# Succinate dehydrogenase [ubiquinone] flavoprotein subunit, mitochondrial (VIT_04s0023g01650), Vitis vinifera

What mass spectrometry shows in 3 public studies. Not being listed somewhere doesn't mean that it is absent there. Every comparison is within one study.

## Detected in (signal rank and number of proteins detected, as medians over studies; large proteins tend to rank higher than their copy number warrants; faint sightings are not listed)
- leaf (Vitis vinifera with Grapevine red blotch virus); #270 of 3000 (1 study)
- berry skin (Vitis vinifera with Vitis labrusca); #140 of 820 (1 study)
- berry skin; #160 of 1000 (1 study)
- leaf; #280 of 2900 (1 study)
- berry skin (Vitis vinifera with Vitis berlandieri with Vitis riparia); #190 of 1000 (1 study)
- leaf petiole (Vitis vinifera with Grapevine red blotch virus); #370 of 4000 (1 study)
- young leaf (Vitis vinifera with Grapevine red blotch virus); #360 of 2400 (1 study)
- young leaf; #370 of 2400 (1 study)
- berry mesocarp; #280 of 1400 (1 study)
- leaf petiole; #530 of 3900 (1 study)